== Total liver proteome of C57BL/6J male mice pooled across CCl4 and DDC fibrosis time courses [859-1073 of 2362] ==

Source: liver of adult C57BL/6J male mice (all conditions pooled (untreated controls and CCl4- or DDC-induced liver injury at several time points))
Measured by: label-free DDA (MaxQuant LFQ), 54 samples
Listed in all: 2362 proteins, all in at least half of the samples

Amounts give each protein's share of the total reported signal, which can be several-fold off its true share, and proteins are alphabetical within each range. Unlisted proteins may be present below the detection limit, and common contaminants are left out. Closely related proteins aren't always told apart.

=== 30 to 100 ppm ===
Acacb
Acad10
Acot13
Acot2
Acot4
Acsm3
Actr1a
Adh4
Ahsa1
Akr1b1
Alcam
Aldh16a1
Amt
Anxa1
Apool
Aprt
Aqp1
Arf4
As3mt
Asgr1
Asph
Atad3a
Atp5f1d
Atp5me
Atp5mk
Atp6v0c
Bcap31
Bgn
Blvra
Bsg
Capn2
Capza1
Cenpv
Ces1e
Cisd1
Ckb
Clic1
Clu
Cmpk1
Col18a1
Col1a2
Col4a2
Copz1
Coro1a
Coro1b
Cpne3
Cryzl2
Ctnnb1
Ctnnd1
Ctsa
Cycs
Cyp2c54
Cyp2j5
Cyp4f14
Cyp4v2
Cyp51a1
Ddi2
Des
Dhtkd1
Dhx15
Dnaja1
Dnaja2
Dnaja3
Dnajc11
Dnm1l
Dnm2
Dsp
Eefsec
Ehd1
Eif2s2
Eif3e
Eif3f
Eif4a2
Eif6
Emc1
Endog
Erp44
Etf1
Fabp4
Fahd1
FAM120A
Farsa
Fau
Fbl
Fdxr
G6pc1
Gale
Gars1
Gart
Gck
Gclm
Gcn1
Gdi1
Gfus
Ggcx
Glod4
Gmps
Gne
Gnpnat1
Gpam
Gphn
Gpx4
Gsn
Gstm7
Gusb
H1-1
H2-K1
H2-Q10
H2ax
Hars1
Hdhd3
Hint2
Hnrnpab
Hnrnpd
Hsd17b11
Hsd3b7
Hsdl2
Hspa1b
Hsph1
Htatip2
Hykk
Idh3g
Idi1
Ido2
Irgm1
Itgb1
Iyd
Jup
Klc4
Lactb
Lamp2
Lgmn
Lmnb1
Lonp2
Lypla1
Mars1
Mecr
Mpc1
Mrc1
Mri1
Mtap
Mtco1
Mtnd5
Muc2
Mug2
Mup2
Mup3
Mybbp1a
Myh11
Naxd
Naxe
Ndufa11
Ndufb8
Ndufc2
Nono
Npepps
Npm1
Ola1
Otub1
Pde2a
Pepd
Pfkl
Pgm3
Phyh
Picalm
Pm20d1
Pmpca
Ppp2ca
Prkar2a
Prkcsh
Prpf8
Psmb7
Psmc3
Psmc6
Psmd13
Psmd5
Psmd7
Rab18
Rdh11
Rnpep
Rpl29
Rpl36
Rps5
Scly
Scrn2
Sdhc
Sec13
Sec61b
Sec63
Sfxn2
Sgpl1
Slc2a2
Slc38a3
Snrpd1
Snrpd3
Snx2
Srp68
Srsf1
Srsf3
Ssr3
Stat3
Steap4
Stt3b
Tmem256
Tpp1
Txn
Txnrd2
Ube2n
Ubr4
Upf1
Urod
Vapa
Vat1
Vtn
Vwa5a